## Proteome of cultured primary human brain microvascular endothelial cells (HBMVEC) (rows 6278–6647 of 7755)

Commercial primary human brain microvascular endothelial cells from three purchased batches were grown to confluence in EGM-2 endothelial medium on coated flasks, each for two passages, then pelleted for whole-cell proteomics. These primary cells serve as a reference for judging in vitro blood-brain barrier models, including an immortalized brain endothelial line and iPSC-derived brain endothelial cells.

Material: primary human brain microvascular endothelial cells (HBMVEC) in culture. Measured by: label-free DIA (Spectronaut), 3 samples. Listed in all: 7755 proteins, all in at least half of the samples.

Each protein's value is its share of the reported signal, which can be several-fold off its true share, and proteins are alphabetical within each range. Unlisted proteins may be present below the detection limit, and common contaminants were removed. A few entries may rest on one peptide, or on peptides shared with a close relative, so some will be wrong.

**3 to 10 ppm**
1-acylglycerol-3-phosphate O-acyltransferase ABHD5 (ABHD5) [Q8WTS1]; Acyl-coenzyme A thioesterase 11 (ACOT11) [Q8WXI4]; Long-chain-fatty-acid--CoA ligase 5 (ACSL5) [Q9ULC5]; Actin-related protein 6 (ACTR6) [Q9GZN1]; Adhesion G protein-coupled receptor E5 (ADGRE5) [P48960]; Protein argonaute-3 (AGO3) [Q9H9G7]; Transcription factor Gibbin (AHDC1) [Q5TGY3]; RAC-gamma serine/threonine-protein kinase (AKT3) [Q9Y243]; Alpha-ketoglutarate-dependent dioxygenase alkB homolog 3 (ALKBH3) [Q96Q83]; Anaphase-promoting complex subunit 16 (ANAPC16) [Q96DE5]; AP-1 complex-associated regulatory protein (AP1AR) [Q63HQ0]; AP-1 complex subunit sigma-3 (AP1S3) [Q96PC3]; Rho GTPase-activating protein 10 (ARHGAP10) [A1A4S6]; Rho GTPase-activating protein 21 (ARHGAP21) [Q5T5U3]; Rho GTPase-activating protein 23 (ARHGAP23) [Q9P227]; ADP-ribosylation factor-like protein 6 (ARL6) [Q9H0F7]; Protein ARMCX6 (ARMCX6) [Q7L4S7].
Ankyrin repeat and SOCS box protein 6 (ASB6) [Q9NWX5]; Cyclic AMP-dependent transcription factor ATF-2 (ATF2) [P15336]; Autophagy-related protein 2 homolog B (ATG2B) [Q96BY7]; Protein BANP (BANP) [Q8N9N5]; BCL-6 corepressor (BCOR) [Q6W2J9]; Biogenesis of lysosome-related organelles complex 1 subunit 4 (BLOC1S4) [Q9NUP1]; Bridge-like lipid transfer protein family member 2 (BLTP2) [Q14667]; Breast cancer type 1 susceptibility protein (BRCA1) [P38398]; Bromodomain-containing protein 9 (BRD9) [Q9H8M2]; Biotinidase (BTD) [P43251]; Mitotic checkpoint serine/threonine-protein kinase BUB1 beta (BUB1B) [O60566]; UPF0711 protein C18orf21 (C18orf21) [Q32NC0]; Complement C1q tumor necrosis factor-related protein 5 (C1QTNF5) [Q9BXJ0]; UPF0415 protein C7orf25 (C7orf25) [Q9BPX7]; Uncharacterized protein C9orf40 (C9orf40) [Q8IXQ3]; Voltage-dependent L-type calcium channel subunit alpha-1F (CACNA1F) [O60840]; CDK2-associated and cullin domain-containing protein 1 (CACUL1) [Q86Y37].
Calpain-15 (CAPN15) [O75808]; Caspase-2 (CASP2) [P42575]; CASP8-associated protein 2 (CASP8AP2) [Q9UKL3]; Chromobox protein homolog 2 (CBX2) [Q14781]; Coiled-coil domain-containing protein 102A (CCDC102A) [Q96A19]; Coiled-coil domain-containing protein 117 (CCDC117) [Q8IWD4]; Coiled-coil domain-containing protein 77 (CCDC77) [Q9BR77]; Cyclin-A2 (CCNA2) [P20248]; Cyclin-L1 (CCNL1) [Q9UK58]; Cyclin-T1 (CCNT1) [O60563]; Hsp90 co-chaperone Cdc37-like 1 (CDC37L1) [Q7L3B6]; Cell division cycle 7-related protein kinase (CDC7) [O00311]; Cell division cycle-associated 7-like protein (CDCA7L) [Q96GN5]; Borealin (CDCA8) [Q53HL2]; Cyclin-dependent kinase 6 (CDK6) [Q00534]; Centromere protein C (CENPC) [Q03188]; Centromere protein F (CENPF) [P49454].
Centrosomal protein of 192 kDa (CEP192) [Q8TEP8]; Centrosomal protein of 83 kDa (CEP83) [Q9Y592]; Ceramide kinase (CERK) [Q8TCT0]; Cocaine esterase (CES2) [O00748]; Coiled-coil-helix-coiled-coil-helix domain-containing protein 2 (CHCHD2) [Q9Y6H1]; Chromodomain-helicase-DNA-binding protein 7 (CHD7) [Q9P2D1]; N-chimaerin (CHN1) [P15882]; H(+)/Cl(-) exchange transporter 6 (CLCN6) [P51797]; Calmin (CLMN) [Q96JQ2]; Battenin (CLN3) [Q13286]; Metal transporter CNNM3 (CNNM3) [Q8NE01]; Collagen alpha-1(VI) chain (COL6A1) [P12109]; Cytochrome c oxidase assembly protein COX18, mitochondrial (COX18) [Q8N8Q8]; Cytoplasmic polyadenylation element-binding protein 2 (CPEB2) [Q7Z5Q1]; Chondroitin sulfate N-acetylgalactosaminyltransferase 2 (CSGALNACT2) [Q8N6G5]; Cysteine and glycine-rich protein 3 (CSRP3) [P50461]; Pre-mRNA-splicing factor CWC22 homolog (CWC22) [Q9HCG8].
Lysosomal membrane ascorbate-dependent ferrireductase CYB561A3 (CYB561A3) [Q8NBI2]; Cytoglobin (CYGB) [Q8WWM9]; CYHR1 [Q6ZMK1]; Cytochrome P450 2U1 (CYP2U1) [Q7Z449]; DDB1- and CUL4-associated factor 1 (DCAF1) [Q9Y4B6]; Phospholipase DDHD1 (DDHD1) [Q8NEL9]; ATP-dependent DNA helicase DDX31 (DDX31) [Q9H8H2]; Dehydrogenase/reductase SDR family member 7B (DHRS7B) [Q6IAN0]; Disks large homolog 5 (DLG5) [Q8TDM6]; ATP synthase subunit s, mitochondrial (DMAC2L) [Q99766]; Protein C-mannosyl-transferase DPY19L3 (DPY19L3) [Q6ZPD9]; Probable C-mannosyltransferase DPY19L4 (DPY19L4) [Q7Z388]; Dual specificity protein phosphatase 22 (DUSP22) [Q9NRW4]; Segment polarity protein dishevelled homolog DVL-3 (DVL3) [Q92997]; Dual specificity tyrosine-phosphorylation-regulated kinase 1A (DYRK1A) [Q13627]; Eukaryotic translation initiation factor 2-alpha kinase 3 (EIF2AK3) [Q9NZJ5]; ETS domain-containing protein Elk-3 (ELK3) [P41970].
Ectonucleotide pyrophosphatase/phosphodiesterase family member 1 (ENPP1) [P22413]; Bis(5'-adenosyl)-triphosphatase ENPP4 (ENPP4) [Q9Y6X5]; E1A-binding protein p400 (EP400) [Q96L91]; Band 4.1-like protein 1 (EPB41L1) [Q9H4G0]; Epidermal growth factor receptor kinase substrate 8-like protein 2 (EPS8L2) [Q9H6S3]; DNA excision repair protein ERCC-1 (ERCC1) [P07992]; Glutamate-rich protein 1 (ERICH1) [Q86X53]; Exostosin-like 3 (EXTL3) [O43909]; 40-kDa huntingtin-associated protein (F8A1) [P23610]; Serine protease FAM111B (FAM111B) [Q6SJ93]; Protein FAM133B (FAM133B/FAM133A) [Q5BKY9]; Protein FAM76A (FAM76A) [Q8TAV0]; Protein FAM83G (FAM83G) [A6ND36]; Protein FAM8A1 (FAM8A1) [Q9UBU6]; Fatty acyl-CoA reductase 2 (FAR2) [Q96K12]; FERM, ARHGEF and pleckstrin domain-containing protein 1 (FARP1) [Q9Y4F1]; Tumor necrosis factor receptor superfamily member 6 (FAS) [P25445].
Fidgetin-like protein 1 (FIGNL1) [Q6PIW4]; Forkhead box protein O1 (FOXO1) [Q12778]; FERM domain-containing protein 4B (FRMD4B) [Q9Y2L6]; Fibronectin type III and SPRY domain-containing protein 1 (FSD1) [Q9BTV5]; Furin (FURIN) [P09958]; FXYD domain-containing ion transport regulator 5 (FXYD5) [Q96DB9]; Frizzled-6 (FZD6) [O60353]; Galactocerebrosidase (GALC) [P54803]; Polypeptide N-acetylgalactosaminyltransferase 10 (GALNT10) [Q86SR1]; Non-lysosomal glucosylceramidase (GBA2) [Q9HCG7]; Gem-associated protein 7 (GEMIN7) [Q9H840]; FAD-linked sulfhydryl oxidase ALR (GFER) [P55789]; Glutamine--fructose-6-phosphate aminotransferase [isomerizing] 2 (GFPT2) [O94808]; PDZ domain-containing protein GIPC3 (GIPC3) [Q8TF64]; Guanine nucleotide-binding protein G(T) subunit gamma-T1 (GNGT1) [P63211]; G-protein coupled receptor 143 (GPR143) [P51810]; Growth factor receptor-bound protein 14 (GRB14) [Q14449].
G protein-coupled receptor kinase 6 (GRK6) [P43250]; General transcription factor 3C polypeptide 6 (GTF3C6) [Q969F1]; Protein deacetylase HDAC6 (HDAC6) [Q9UBN7]; 5'-deoxynucleotidase HDDC2 (HDDC2) [Q7Z4H3]; Methyltransferase HEMK2 (HEMK2) [Q9Y5N5]; Homocysteine-responsive endoplasmic reticulum-resident ubiquitin-like domain member 1 protein (HERPUD1) [Q15011]; Biotin--protein ligase (HLCS) [P50747]; 3-hydroxy-3-methylglutaryl-coenzyme A reductase (HMGCR) [P04035]; High mobility group nucleosome-binding domain-containing protein 5 (HMGN5) [P82970]; Iron-sulfur cluster co-chaperone protein HscB (HSCB) [Q8IWL3]; (3R)-3-hydroxyacyl-CoA dehydrogenase (HSD17B8) [Q92506]; Heat shock protein beta-6 (HSPB6) [O14558]; Serine protease HTRA1 (HTRA1) [Q92743]; DNA-binding protein inhibitor ID-3 (ID3) [Q02535]; Isopentenyl-diphosphate delta-isomerase 2 (IDI2) [Q9BXS1]; Interferon-related developmental regulator 2 (IFRD2) [Q12894]; Intraflagellar transport protein 74 homolog (IFT74) [Q96LB3].
Intraflagellar transport protein 81 homolog (IFT81) [Q8WYA0]; Insulin-like growth factor 1 receptor (IGF1R) [P08069]; Inhibitor of growth protein 2 (ING2) [Q9H160]; IQCJ-SCHIP1 readthrough transcript protein (IQCJ-SCHIP1/SCHIP1) [B3KU38]; Interferon-stimulated gene 20 kDa protein (ISG20) [Q96AZ6]; Interferon-stimulated 20 kDa exonuclease-like 2 (ISG20L2) [Q9H9L3]; KAT8 regulatory NSL complex subunit 2 (KANSL2) [Q9H9L4]; Kelch repeat and BTB domain-containing protein 2 (KBTBD2) [Q8IY47]; Kelch repeat and BTB domain-containing protein 4 (KBTBD4) [Q9NVX7]; Voltage-gated potassium channel subunit beta-1 (KCNAB1) [Q14722]; BTB/POZ domain-containing protein KCTD21 (KCTD21) [Q4G0X4]; ER lumen protein-retaining receptor 1 (KDELR1) [P24390]; Kell blood group glycoprotein (KEL) [P23276]; KH homology domain-containing protein 4 (KHDC4) [Q7Z7F0]; Kelch domain-containing protein 3 (KLHDC3) [Q9BQ90]; Kelch-like protein 11 (KLHL11) [Q9NVR0]; Krev interaction trapped protein 1 (KRIT1) [O00522].
Kinase suppressor of Ras 1 (KSR1) [Q8IVT5]; EKC/KEOPS complex subunit LAGE3 (LAGE3) [Q14657]; La-related protein 1B (LARP1B) [Q659C4]; Leukemia inhibitory factor receptor (LIFR) [P42702]; LIM and senescent cell antigen-like-containing domain protein 2 (LIMS2) [Q7Z4I7]; G-protein coupled receptor-associated protein LMBRD2 (LMBRD2) [Q68DH5]; Serine/threonine-protein kinase LMTK2 (LMTK2) [Q8IWU2]; Protein LRATD2 (LRATD2) [Q96KN1]; Ligand-dependent nuclear receptor-interacting factor 1 (LRIF1) [Q5T3J3]; Lymphocyte antigen 6E (LY6E) [Q16553]; Microtubule-actin cross-linking factor 1, isoforms 6/7 (MACF1) [O94854]; Melanoma-associated antigen D4 (MAGED4) [Q96JG8]; Mitogen-activated protein kinase 8 (MAPK8) [P45983]; Target of rapamycin complex 2 subunit MAPKAP1 (MAPKAP1) [Q9BPZ7]; E3 ubiquitin-protein ligase MARCHF6 (MARCHF6) [O60337]; Methylmalonyl-CoA epimerase, mitochondrial (MCEE) [Q96PE7]; Mediator of RNA polymerase II transcription subunit 8 (MED8) [Q96G25].
Mediator of RNA polymerase II transcription subunit 9 (MED9) [Q9NWA0]; Multiple epidermal growth factor-like domains protein 8 (MEGF8) [Q7Z7M0]; Major facilitator superfamily domain-containing protein 8 (MFSD8) [Q8NHS3]; Alpha-1,3-mannosyl-glycoprotein 4-beta-N-acetylglucosaminyltransferase B (MGAT4B) [Q9UQ53]; GATOR2 complex protein MIOS (MIOS) [Q9NXC5]; Cobalamin trafficking protein CblD (MMADHC) [Q9H3L0]; 72 kDa type IV collagenase (MMP2) [P08253]; MOB kinase activator 3C (MOB3C) [Q70IA8]; Mitochondrial pyruvate carrier 2 (MPC2) [O95563]; MAGUK p55 subfamily member 2 (MPP2) [Q14168]; Transcription termination factor 4, mitochondrial (MTERF4) [Q7Z6M4]; Mitochondrial nucleoid-associated protein 1 (MTNAP1) [Q9BSJ5]; Microtubule-associated tumor suppressor 1 (MTUS1) [Q9ULD2]; Rab effector MyRIP (MYRIP) [Q8NFW9]; Arylamine N-acetyltransferase 1 (NAT1) [P18440]; Neuron navigator 3 (NAV3) [Q8IVL0]; ATP-dependent (S)-NAD(P)H-hydrate dehydratase (NAXD) [Q8IW45].
Nuclear receptor coactivator 3 (NCOA3) [Q9Y6Q9]; Natural cytotoxicity triggering receptor 3 ligand 1 (NCR3LG1) [Q68D85]; Serine/threonine-protein kinase Nek6 (NEK6) [Q9HC98]; Neurofibromin (NF1) [P21359]; Nuclear factor of activated T-cells 5 (NFAT5) [O94916]; Nuclear factor of activated T-cells, cytoplasmic 1 (NFATC1) [O95644]; Nuclear factor of activated T-cells, cytoplasmic 2 (NFATC2) [Q13469]; Nuclear factor of activated T-cells, cytoplasmic 4 (NFATC4) [Q14934]; Non-homologous end-joining factor 1 (NHEJ1) [Q9H9Q4]; NHL repeat-containing protein 3 (NHLRC3) [Q5JS37]; NHS-like protein 3 (NHSL3) [Q9P206]; Nucleoside diphosphate kinase, mitochondrial (NME4) [O00746]; Nuclear receptor-binding protein 2 (NRBP2) [Q9NSY0]; Histone-lysine N-methyltransferase NSD3 (NSD3) [Q9BZ95]; Non-structural maintenance of chromosomes element 1 homolog (NSMCE1) [Q8WV22]; E3 SUMO-protein ligase NSE2 (NSMCE2) [Q96MF7]; Non-structural maintenance of chromosomes element 4 homolog A (NSMCE4A) [Q9NXX6].
5'-nucleotidase domain-containing protein 3 (NT5DC3) [Q86UY8]; Diphosphoinositol polyphosphate phosphohydrolase NUDT4B (NUDT4B) [A0A024RBG1]; ADP-ribose glycohydrolase OARD1 (OARD1) [Q9Y530]; Protein Mis18-beta (OIP5) [O43482]; Oxysterol-binding protein 2 (OSBP2) [Q969R2]; Oxysterol-binding protein-related protein 5 (OSBPL5) [Q9H0X9]; Paralemmin-1 (PALM) [O75781]; Pannexin-1 (PANX1) [Q96RD7]; Protocadherin-12 (PCDH12) [Q9NPG4]; Phosphatidylcholine transfer protein (PCTP) [Q9UKL6]; High affinity cAMP-specific and IBMX-insensitive 3',5'-cyclic phosphodiesterase 8A (PDE8A) [O60658]; Peptide deformylase, mitochondrial (PDF) [Q9HBH1]; PDZ domain-containing protein 8 (PDZD8) [Q8NEN9]; CDP-diacylglycerol--glycerol-3-phosphate 3-phosphatidyltransferase, mitochondrial (PGS1) [Q32NB8]; Phagosome assembly factor 1 (PHAF1) [Q9BSU1]; Phosphorylase b kinase regulatory subunit alpha, skeletal muscle isoform (PHKA1) [P46020]; Phytanoyl-CoA dioxygenase, peroxisomal (PHYH) [O14832].
5-phosphohydroxy-L-lysine phospho-lyase (PHYKPL) [Q8IUZ5]; E3 SUMO-protein ligase PIAS1 (PIAS1) [O75925]; Progesterone-induced-blocking factor 1 (PIBF1) [Q8WXW3]; PRKCA-binding protein (PICK1) [Q9NRD5]; Phosphatidylinositol 4-phosphate 5-kinase type-1 gamma (PIP5K1C) [O60331]; Cytoplasmic phosphatidylinositol transfer protein 1 (PITPNC1) [Q9UKF7]; Inactive phospholipase C-like protein 1 (PLCL1) [Q15111]; Pleckstrin homology domain-containing family G member 1 (PLEKHG1) [Q9ULL1]; Perilipin-2 (PLIN2) [Q99541]; Xaa-Arg dipeptidase (PM20D2) [Q8IYS1]; Pogo transposable element with KRAB domain (POGK) [Q9P215]; DNA-directed RNA polymerase III subunit RPC2 (POLR3B) [Q9NW08]; DNA-directed RNA polymerase III subunit RPC4 (POLR3D) [P05423]; Phosphopantothenoylcysteine decarboxylase (PPCDC) [Q96CD2]; Protein phosphatase 1 regulatory inhibitor subunit 16B (PPP1R16B) [Q96T49]; Serine/threonine-protein phosphatase 2B catalytic subunit gamma isoform (PPP3CC) [P48454]; Phosphatidylinositol 3,4,5-trisphosphate-dependent Rac exchanger 2 protein (PREX2) [Q70Z35].
5'-AMP-activated protein kinase subunit gamma-2 (PRKAG2) [Q9UGJ0]; Protein arginine N-methyltransferase 9 (PRMT9) [Q6P2P2]; Proline-rich protein 12 (PRR12) [Q9ULL5]; Presenilin-2 (PSEN2) [P49810]; Receptor-type tyrosine-protein phosphatase gamma (PTPRG) [P23470]; Peptidyl-tRNA hydrolase (PTRH1) [Q86Y79]; Glutamyl-tRNA(Gln) amidotransferase subunit A, mitochondrial (QRSL1) [Q9H0R6]; Rab11 family-interacting protein 1 (RAB11FIP1) [Q6WKZ4]; Ras-related protein Rab-34, isoform NARR (RAB34) [P0DI83]; Rab-3A-interacting protein (RAB3IP) [Q96QF0]; Rab9 effector protein with kelch motifs (RABEPK) [Q7Z6M1]; E3 ubiquitin-protein ligase RAD18 (RAD18) [Q9NS91]; RAD51-associated protein 1 (RAD51AP1) [Q96B01]; Probable RNA-binding protein 23 (RBM23) [Q86U06]; Recombining binding protein suppressor of hairless (RBPJ) [Q06330]; Roquin-1 (RC3H1) [Q5TC82]; GTP-binding protein REM 1 (REM1) [O75628].
DNA-binding protein REPIN1 (REPIN1) [Q9BWE0]; RANBP2-like and GRIP domain-containing protein 1 (RGPD1/RGPD2) [P0DJD0]; Regulator of G-protein signaling 12 (RGS12) [O14924]; Ribonuclease H1 (RNASEH1) [O60930]; Pseudouridylate synthase RPUSD4, mitochondrial (RPUSD4) [Q96CM3]; Ras-responsive element-binding protein 1 (RREB1) [Q92766]; NAD(P)H oxidoreductase RTN4IP1, mitochondrial (RTN4IP1) [Q8WWV3]; AP-4 complex accessory subunit RUSC1 (RUSC1) [Q9BVN2]; Retinoic acid receptor RXR-beta (RXRB) [P28702]; Sphingosine 1-phosphate receptor 3 (S1PR3) [Q99500]; Stabilizer of axonemal microtubules 4 (SAXO4) [Q7Z5V6]; Lathosterol oxidase (SC5D) [O75845]; Scavenger receptor class A member 3 (SCARA3) [Q6AZY7]; Succinate dehydrogenase cytochrome b560 subunit, mitochondrial (SDHC) [Q99643]; Serine incorporator 5 (SERINC5) [Q86VE9]; Histone-lysine N-methyltransferase SETMAR (SETMAR) [Q53H47]; Probable helicase senataxin (SETX) [Q7Z333].
Sharpin (SHARPIN) [Q9H0F6]; Shiftless antiviral inhibitor of ribosomal frameshifting protein (SHFL) [Q9NUL5]; Serine/threonine-protein kinase SIK3 (SIK3) [Q9Y2K2]; NAD-dependent protein deacetylase sirtuin-1 (SIRT1) [Q96EB6]; NAD-dependent protein deacetylase sirtuin-3, mitochondrial (SIRT3) [Q9NTG7]; Mitochondrial basic amino acids transporter (SLC25A29) [Q8N8R3]; Solute carrier family 25 member 32 (SLC25A32) [Q9H2D1]; Solute carrier family 35 member F2 (SLC35F2) [Q8IXU6]; Sugar phosphate exchanger 3 (SLC37A3) [Q8NCC5]; Glucose-6-phosphate exchanger SLC37A4 (SLC37A4) [O43826]; Anion exchange protein 2 (SLC4A2) [P04920]; Sodium- and chloride-dependent taurine transporter (SLC6A6) [P31641]; Sodium/hydrogen exchanger 7 (SLC9A7) [Q96T83]; SLIT and NTRK-like protein 4 (SLITRK4) [Q8IW52]; Cyclic GMP-AMP phosphodiesterase SMPDL3A (SMPDL3A) [Q92484]; N-lysine methyltransferase SMYD2 (SMYD2) [Q9NRG4]; Sorting nexin-19 (SNX19) [Q92543].
Transcription factor Sp1 (SP1) [P08047]; Spermatogenesis-associated protein 20 (SPATA20) [Q8TB22]; Spatacsin (SPG11) [Q96JI7]; Testican-1 (SPOCK1) [Q08629]; Signal peptide peptidase-like 2B (SPPL2B) [Q8TCT7]; Sterol regulatory element-binding protein 2 (SREBF2) [Q12772]; Serine/arginine-rich splicing factor 8 (SRSF8) [Q9BRL6]; Single-stranded DNA-binding protein 3 (SSBP3) [Q9BWW4]; Starch-binding domain-containing protein 1 (STBD1) [O95210]; Striatin-interacting protein 2 (STRIP2) [Q9ULQ0]; Syntaxin-11 (STX11) [O75558]; Sin3 histone deacetylase corepressor complex component SDS3 (SUDS3) [Q9H7L9]; Small vasohibin-binding protein (SVBP) [Q8N300]; Transcription initiation factor TFIID subunit 8 (TAF8) [Q7Z7C8]; T-cell acute lymphocytic leukemia protein 1 (TAL1) [P17542]; Transcription elongation factor A protein-like 1 (TCEAL1) [Q15170]; Transcription elongation factor A protein-like 9 (TCEAL9) [Q9UHQ7].
Transcription factor 20 (TCF20) [Q9UGU0]; Teneurin-3 (TENM3) [Q9P273]; AP-4 complex accessory subunit Tepsin (TEPSIN) [Q96N21]; Transforming growth factor-beta receptor-associated protein 1 (TGFBRAP1) [Q8WUH2]; 52 kDa repressor of the inhibitor of the protein kinase (THAP12) [O43422]; Thrombospondin type-1 domain-containing protein 1 (THSD1) [Q9NS62]; Serine/threonine-protein kinase tousled-like 2 (TLK2) [Q86UE8]; TM2 domain-containing protein 3 (TM2D3) [Q9BRN9]; Transmembrane and coiled-coil domain-containing protein 3 (TMCO3) [Q6UWJ1]; Complex I assembly factor TMEM126B, mitochondrial (TMEM126B) [Q8IUX1]; Membralin (TMEM259) [Q4ZIN3]; Transmembrane protein 47 (TMEM47) [Q9BQJ4]; Mechanosensitive cation channel TMEM63A (TMEM63A) [O94886]; Thymosin beta-15A (TMSB15A/TMSB15B) [P0CG34]; Trinucleotide repeat-containing gene 6C protein (TNRC6C) [Q9HCJ0]; Tonsoku-like protein (TONSL) [Q96HA7]; DNA topoisomerase 3-alpha (TOP3A) [Q13472].
Torsin-2A (TOR2A) [Q5JU69]; Apoptosis-stimulating of p53 protein 2 (TP53BP2) [Q13625]; Protein-tyrosine sulfotransferase 1 (TPST1) [O60507]; TNF receptor-associated factor 3 (TRAF3) [Q13114]; TRAF-type zinc finger domain-containing protein 1 (TRAFD1) [O14545]; Trafficking protein particle complex subunit 9 (TRAPPC9) [Q96Q05]; Transcription intermediary factor 1-alpha (TRIM24) [O15164]; Tripartite motif-containing protein 44 (TRIM44) [Q96DX7]; Tripartite motif-containing protein 59 (TRIM59) [Q8IWR1]; tRNA (guanine(10)-N(2))-methyltransferase TRMT11 (TRMT11) [Q7Z4G4]; Pre-rRNA-processing protein TSR2 homolog (TSR2) [Q969E8]; 18S rRNA aminocarboxypropyltransferase (TSR3) [Q9UJK0]; Tetratricopeptide repeat protein 38 (TTC38) [Q5R3I4]; Tumor suppressor candidate gene 1 protein (TUSC1) [Q2TAM9]; Ubiquitin-associated domain-containing protein 1 (UBAC1) [Q9BSL1]; Upstream-binding protein 1 (UBP1) [Q9NZI7]; E3 ubiquitin-protein ligase UBR2 (UBR2) [Q8IWV8].
Ubiquitin domain-containing protein 2 (UBTD2) [Q8WUN7]; UBX domain-containing protein 8 (UBXN8) [O00124]; Serine/threonine-protein kinase ULK3 (ULK3) [Q6PHR2]; Ubiquitin carboxyl-terminal hydrolase 12 (USP12) [O75317]; Ubiquitin carboxyl-terminal hydrolase 22 (USP22) [Q9UPT9]; Ubiquitin carboxyl-terminal hydrolase 40 (USP40) [Q9NVE5]; rRNA-processing protein UTP23 homolog (UTP23) [Q9BRU9]; Protein UXT (UXT) [Q9UBK9]; WD repeat and coiled-coil-containing protein (WDCP) [Q9H6R7]; Integrator complex assembly factor WDR73 (WDR73) [Q6P4I2]; WD repeat domain-containing protein 83 (WDR83) [Q9BRX9]; WD repeat-containing protein 89 (WDR89) [Q96FK6]; WD repeat-containing protein 91 (WDR91) [A4D1P6]; WAS/WASL-interacting protein family member 2 (WIPF2) [Q8TF74]; Endoribonuclease YbeY (YBEY) [P58557]; Ubiquitin thioesterase OTU1 (YOD1) [Q5VVQ6]; Zinc finger and BTB domain-containing protein 38 (ZBTB38) [Q8NAP3].
Probable ribonuclease ZC3H12C (ZC3H12C) [Q9C0D7]; Zinc finger CCHC domain-containing protein 9 (ZCCHC9) [Q8N567]; AN1-type zinc finger protein 2B (ZFAND2B) [Q8WV99]; Zinc finger Y-chromosomal protein (ZFY/ZFX) [P08048]; Zinc finger protein 22 (ZNF22) [P17026]; Zinc finger protein 318 (ZNF318) [Q5VUA4]; Zinc finger protein 521 (ZNF521) [Q96K83]; Zinc finger protein 728 (ZNF728) [P0DKX0]; Zinc finger protein 787 (ZNF787) [Q6DD87]; Zinc finger protein 800 (ZNF800) [Q2TB10]; Zinc finger HIT domain-containing protein 3 (ZNHIT3) [Q15649]; U2 small nuclear ribonucleoprotein auxiliary factor 35 kDa subunit-related protein 2 (ZRSR2) [Q15696]; ZZ-type zinc finger-containing protein 3 (ZZZ3) [Q8IYH5].